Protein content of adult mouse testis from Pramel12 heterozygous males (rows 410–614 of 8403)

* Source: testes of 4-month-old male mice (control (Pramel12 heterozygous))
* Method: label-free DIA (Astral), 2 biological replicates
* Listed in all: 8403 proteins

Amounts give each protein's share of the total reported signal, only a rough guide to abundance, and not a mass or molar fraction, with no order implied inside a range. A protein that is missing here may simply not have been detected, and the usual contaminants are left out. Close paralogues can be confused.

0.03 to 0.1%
* Aamdc (Mth938 domain-containing protein) [Q8R0P4]
* Actg2 (Actin, gamma-enteric smooth muscle) [P63268]
* Actn4 (Alpha-actinin-4) [P57780]
* Adissp (Adipose-secreted signaling protein) [Q9D1K7]
* Akap12 (A-kinase anchor protein 12) [Q9WTQ5]
* Akr1a1 (Aldo-keto reductase family 1 member A1) [Q9JII6]
* Aldh1a7 (Aldehyde dehydrogenase, cytosolic 1) [O35945]
* Aldh7a1 (Alpha-aminoadipic semialdehyde dehydrogenase) [Q9DBF1]
* Aldh9a1 (4-trimethylaminobutyraldehyde dehydrogenase) [Q9JLJ2]
* Anp32b (Acidic leucine-rich nuclear phosphoprotein 32 family member B) [Q9EST5]
* Anxa5 (Annexin A5) [P48036]
* Api5 (Apoptosis inhibitor 5) [O35841]
* Arcn1 (Coatomer subunit delta) [Q5XJY5]
* Arf4 (ADP-ribosylation factor 4) [P61750]
* Arhgap33 (Rho GTPase-activating protein 33) [Q80YF9]
* Armt1 (Damage-control phosphatase ARMT1) [A6H630]
* Ass1 (Argininosuccinate synthase) [P16460]
* Atox1 (Copper transport protein ATOX1) [O08997]
* Atp5f1c (ATP synthase F(1) complex subunit gamma, mitochondrial) [Q91VR2]
* Atp5pb (ATP synthase peripheral stalk subunit b, mitochondrial) [Q9CQQ7]
* Atp5pd (ATP synthase peripheral stalk subunit d, mitochondrial) [Q9DCX2]
* Atp5po (ATP synthase peripheral stalk subunit OSCP, mitochondrial) [Q9DB20]
* Bcat2 (Branched-chain-amino-acid aminotransferase, mitochondrial) [O35855]
* Cacybp (Calcyclin-binding protein) [Q9CXW3]
* Clic1 (Chloride intracellular channel protein 1) [Q9Z1Q5]
* Clu (Clusterin) [Q06890]
* Cox7a2 (Cytochrome c oxidase subunit 7A2, mitochondrial) [P48771]
* Cpt2 (Carnitine O-palmitoyltransferase 2, mitochondrial) [P52825]
* Csnk2b (Casein kinase II subunit beta) [P67871]
* Ctsd (Cathepsin D) [P18242]
* Cttn (Src substrate cortactin) [Q60598]
* Dbi (Acyl-CoA-binding protein) [P31786]
* Ddx25 (ATP-dependent RNA helicase DDX25) [Q9QY15]
* Ddx39b (Spliceosome RNA helicase Ddx39b) [Q9Z1N5]
* Dnaja1 (DnaJ homolog subfamily A member 1) [P63037]
* Dnali1 (Axonemal dynein light intermediate polypeptide 1) [Q8BVN8]
* Dpysl3 (Dihydropyrimidinase-related protein 3) [Q62188]
* Dr1 (Protein Dr1) [Q91WV0]
* Drap1 (Dr1-associated corepressor) [Q9D6N5]
* Dync1li2 (Cytoplasmic dynein 1 light intermediate chain 2) [Q6PDL0]
* Eef1b (Elongation factor 1-beta) [O70251]
* Eif2s1 (Eukaryotic translation initiation factor 2 subunit 1) [Q6ZWX6]
* Eif4e (Eukaryotic translation initiation factor 4E) [P63073]
* Eif6 (Eukaryotic translation initiation factor 6) [O55135]
* Erp29 (Endoplasmic reticulum resident protein 29) [P57759]
* Esd (S-formylglutathione hydrolase) [Q9R0P3]
* Ewsr1 (RNA-binding protein EWS) [Q61545]
* Exoc1 (Exocyst complex component 1) [Q8R3S6]
* Fbl (rRNA 2'-O-methyltransferase fibrillarin) [P35550]
* Fhl1 (Four and a half LIM domains protein 1) [P97447]
* Ganab (Neutral alpha-glucosidase AB) [Q8BHN3]
* Gfus (GDP-L-fucose synthase) [P23591]
* Gkap1 (G kinase-anchoring protein 1) [Q9JMB0]
* Gm2a (Ganglioside GM2 activator) [Q60648]
* Gnb1 (Guanine nucleotide-binding protein G(I)/G(S)/G(T) subunit beta-1) [P62874]
* Gnpda1 (Glucosamine-6-phosphate deaminase 1) [O88958]
* Gpd1 (Glycerol-3-phosphate dehydrogenase [NAD(+)], cytoplasmic) [P13707]
* Gstm6 (Glutathione S-transferase Mu 6) [O35660]
* Gsto2 (Glutathione S-transferase omega-2) [Q8K2Q2]
* Gstt3 (Glutathione S-transferase theta-3) [Q99L20]
* H1-4 (Histone H1.4) [P43274]
* Hadh (Hydroxyacyl-coenzyme A dehydrogenase, mitochondrial) [Q61425]
* Hagh (Hydroxyacylglutathione hydrolase, mitochondrial) [Q99KB8]
* Heatr5a (HEAT repeat-containing protein 5A) [Q5PRF0]
* Hmox2 (Heme oxygenase 2) [O70252]
* Hnrnpa0 (Heterogeneous nuclear ribonucleoprotein A0) [Q9CX86]
* Hnrnph1 (Heterogeneous nuclear ribonucleoprotein H) [O35737]
* Hsbp1 (Heat shock factor-binding protein 1) [Q9CQZ1]
* Hsd17b4 (Peroxisomal multifunctional enzyme type 2) [P51660]
* Ift122 (Intraflagellar transport protein 122 homolog) [Q6NWV3]
* Ighg (Ig gamma-2A chain C region, A allele) [P01863]
* Ilf2 (Interleukin enhancer-binding factor 2) [Q9CXY6]
* Immt (MICOS complex subunit Mic60) [Q8CAQ8]
* Ipo4 (Importin-4) [Q8VI75]
* Itpa (Inosine triphosphate pyrophosphatase) [Q9D892]
* Ivd (Isovaleryl-CoA dehydrogenase, mitochondrial) [Q9JHI5]
* Kiaa1210 (Acrosomal protein KIAA1210) [E9Q0C6]
* Lancl2 (LanC-like protein 2) [Q9JJK2]
* Lasp1 (LIM and SH3 domain protein 1) [Q61792]
* Lrrc46 (Leucine-rich repeat-containing protein 46) [Q9DAP0]
* Magoh (Protein mago nashi homolog) [P61327]
* Map4 (Microtubule-associated protein 4) [P27546]
* Mapre1 (Microtubule-associated protein RP/EB family member 1) [Q61166]
* Meig1 (Meiosis-expressed gene 1 protein) [Q61845]
* Mesd (LRP chaperone MESD) [Q9ERE7]
* Myh11 (Myosin-11) [O08638]
* Ndufa13 (NADH dehydrogenase [ubiquinone] 1 alpha subcomplex subunit 13) [Q9ERS2]
* Ndufaf2 (NADH dehydrogenase [ubiquinone] 1 alpha subcomplex assembly factor 2) [Q59J78]
* Nedd8 (Ubiquitin-like protein NEDD8) [P29595]
* Nrdc (Nardilysin) [Q8BHG1]
* Pa2g4 (Proliferation-associated protein 2G4) [P50580]
* Pabpn1 (Polyadenylate-binding protein 2) [Q8CCS6]
* Pafah1b1 (Platelet-activating factor acetylhydrolase IB subunit beta) [P63005]
* Pdcl2 (Phosducin-like protein 2) [Q78Y63]
* Pdia4 (Protein disulfide-isomerase A4) [P08003]
* Pfkp (ATP-dependent 6-phosphofructokinase, platelet type) [Q9WUA3]
* Pgd (6-phosphogluconate dehydrogenase, decarboxylating) [Q9DCD0]
* Pgk1 (Phosphoglycerate kinase 1) [P09411]
* Pgls (6-phosphogluconolactonase) [Q9CQ60]
* Pin1 (Peptidyl-prolyl cis-trans isomerase NIMA-interacting 1) [Q9QUR7]
* Ppa1 (Inorganic pyrophosphatase) [Q9D819]
* Ppid (Peptidyl-prolyl cis-trans isomerase D) [Q9CR16]
* Ppp2r1a (Serine/threonine-protein phosphatase 2A 65 kDa regulatory subunit A alpha isoform) [Q76MZ3]
* Ppp4r1 (Serine/threonine-protein phosphatase 4 regulatory subunit 1) [Q8K2V1]
* Ppp5c (Serine/threonine-protein phosphatase 5) [Q60676]
* Ppp6r1 (Serine/threonine-protein phosphatase 6 regulatory subunit 1) [Q7TSI3]
* Ppt1 (Palmitoyl-protein thioesterase 1) [O88531]
* Prdx3 (Thioredoxin-dependent peroxide reductase, mitochondrial) [P20108]
* Prkaca (cAMP-dependent protein kinase catalytic subunit alpha) [P05132]
* Prkcsh (Glucosidase 2 subunit beta) [O08795]
* Prmt5 (Protein arginine N-methyltransferase 5) [Q8CIG8]
* Psma2 (Proteasome subunit alpha type-2) [P49722]
* Psma4 (Proteasome subunit alpha type-4) [Q9R1P0]
* Psma5 (Proteasome subunit alpha type-5) [Q9Z2U1]
* Psmb2 (Proteasome subunit beta type-2) [Q9R1P3]
* Psmb4 (Proteasome subunit beta type-4) [P99026]
* Psmb5 (Proteasome subunit beta type-5) [O55234]
* Psmb6 (Proteasome subunit beta type-6) [Q60692]
* Psmb7 (Proteasome subunit beta type-7) [P70195]
* Psmc1 (26S proteasome regulatory subunit 4) [P62192]
* Psmc2 (26S proteasome regulatory subunit 7) [P46471]
* Psmc3 (26S proteasome regulatory subunit 6A) [O88685]
* Psmc4 (26S proteasome regulatory subunit 6B) [P54775]
* Psmc5 (26S proteasome regulatory subunit 8) [P62196]
* Psmd11 (26S proteasome non-ATPase regulatory subunit 11) [Q8BG32]
* Psmd14 (26S proteasome non-ATPase regulatory subunit 14) [O35593]
* Psmd2 (26S proteasome non-ATPase regulatory subunit 2) [Q8VDM4]
* Psmd4 (26S proteasome non-ATPase regulatory subunit 4) [O35226]
* Psmd8 (26S proteasome non-ATPase regulatory subunit 8) [Q9CX56]
* Pspc1 (Paraspeckle component 1) [Q8R326]
* Ptgr1 (Prostaglandin reductase 1) [Q91YR9]
* Rab14 (Ras-related protein Rab-14) [Q91V41]
* Rab18 (Ras-related protein Rab-18) [P35293]
* Rab1b (Ras-related protein Rab-1B) [Q9D1G1]
* Rab5c (Ras-related protein Rab-5C) [P35278]
* Rac1 (Ras-related C3 botulinum toxin substrate 1) [P63001]
* Rbbp7 (Histone-binding protein RBBP7) [Q60973]
* Rhoa (Transforming protein RhoA) [Q9QUI0]
* Ropn1l (Ropporin-1-like protein) [Q9EQ00]
* Rpl10 (Large ribosomal subunit protein uL16) [Q6ZWV3]
* Rpl11 (Large ribosomal subunit protein uL5) [Q9CXW4]
* Rpl13a (Large ribosomal subunit protein uL13) [P19253]
* Rpl23 (Large ribosomal subunit protein uL14) [P62830]
* Rpl27a (Large ribosomal subunit protein uL15) [P14115]
* Rpl30 (Large ribosomal subunit protein eL30) [P62889]
* Rpl38 (Large ribosomal subunit protein eL38) [Q9JJI8]
* Rpl4 (Large ribosomal subunit protein uL4) [Q9D8E6]
* Rpn2 (Dolichyl-diphosphooligosaccharide--protein glycosyltransferase subunit 2) [Q9DBG6]
* Rps11 (Small ribosomal subunit protein uS17) [P62281]
* Rps12 (Small ribosomal subunit protein eS12) [P63323]
* Rps13 (Small ribosomal subunit protein uS15) [P62301]
* Rps23 (Small ribosomal subunit protein uS12) [P62267]
* Rps25 (Small ribosomal subunit protein eS25) [P62852]
* Rps28 (Small ribosomal subunit protein eS28) [P62858]
* Rps3a (Small ribosomal subunit protein eS1) [P97351]
* Rtcb (RNA-splicing ligase RtcB homolog) [Q99LF4]
* Ruvbl1 (RuvB-like 1) [P60122]
* Sae1 (SUMO-activating enzyme subunit 1) [Q9R1T2]
* Safb (Scaffold attachment factor B1) [D3YXK2]
* Sdha (Succinate dehydrogenase [ubiquinone] flavoprotein subunit, mitochondrial) [Q8K2B3]
* Sdhb (Succinate dehydrogenase [ubiquinone] iron-sulfur subunit, mitochondrial) [Q9CQA3]
* Sdr39u1 (Epimerase family protein SDR39U1) [Q5M8N4]
* Sec22b (Vesicle-trafficking protein SEC22b) [O08547]
* Selenbp1 (Methanethiol oxidase) [P17563]
* Septin14 (Septin-14) [Q9DA97]
* Set (Protein SET) [Q9EQU5]
* Shcbp1l (Testicular spindle-associated protein SHCBP1L) [Q3TTP0]
* Snrnp200 (U5 small nuclear ribonucleoprotein 200 kDa helicase) [Q6P4T2]
* Snu13 (NHP2-like protein 1) [Q9D0T1]
* Spaca1 (Sperm acrosome membrane-associated protein 1) [Q9DA48]
* Srsf2 (Serine/arginine-rich splicing factor 2) [Q62093]
* Ssb (Lupus La protein homolog) [P32067]
* Stt3b (Dolichyl-diphosphooligosaccharide--protein glycosyltransferase subunit STT3B) [Q3TDQ1]
* Sub1 (Activated RNA polymerase II transcriptional coactivator p15) [P11031]
* Sumo2 (Small ubiquitin-related modifier 2) [P61957]
* Surf4 (Surfeit locus protein 4) [Q64310]
* Syngr4 (Synaptogyrin-4) [Q9Z1L2]
* Tagln (Transgelin) [P37804]
* Taldo1 (Transaldolase) [Q93092]
* Tardbp (TAR DNA-binding protein 43) [Q921F2]
* Tbca (Tubulin-specific chaperone A) [P48428]
* Tekt2 (Tektin-2) [Q922G7]
* Tkt (Transketolase) [P40142]
* Tmed10 (Transmembrane emp24 domain-containing protein 10) [Q9D1D4]
* Tmed9 (Transmembrane emp24 domain-containing protein 9) [Q99KF1]
* Tmem35a (Novel acetylcholine receptor chaperone) [Q9D328]
* Tra2b (Transformer-2 protein homolog beta) [P62996]
* Tsn (Translin) [Q62348]
* Ttc21b (Tetratricopeptide repeat protein 21B) [Q0HA38]
* Txndc2 (Thioredoxin domain-containing protein 2) [Q6P902]
* Ube2k (Ubiquitin-conjugating enzyme E2 K) [P61087]
* Ube2m (NEDD8-conjugating enzyme Ubc12) [P61082]
* Uchl3 (Ubiquitin carboxyl-terminal hydrolase isozyme L3) [Q9JKB1]
* Uqcr10 (Cytochrome b-c1 complex subunit 9) [Q8R1I1]
* Uqcrb (Cytochrome b-c1 complex subunit 7) [Q9D855]
* Uqcrc2 (Cytochrome b-c1 complex subunit 2, mitochondrial) [Q9DB77]
* Uqcrfs1 (Cytochrome b-c1 complex subunit Rieske, mitochondrial) [Q9CR68]
* Usp5 (Ubiquitin carboxyl-terminal hydrolase 5) [P56399]
* Vamp3 (Vesicle-associated membrane protein 3) [P63024]
* Vps26a (Vacuolar protein sorting-associated protein 26A) [P40336]
* Vps35 (Vacuolar protein sorting-associated protein 35) [Q9EQH3]
* Xpnpep1 (Xaa-Pro aminopeptidase 1) [Q6P1B1]
* Ywhag (14-3-3 protein gamma) [P61982]
* Ywhah (14-3-3 protein eta) [P68510]
* Zpbp (Zona pellucida-binding protein 1) [Q62522]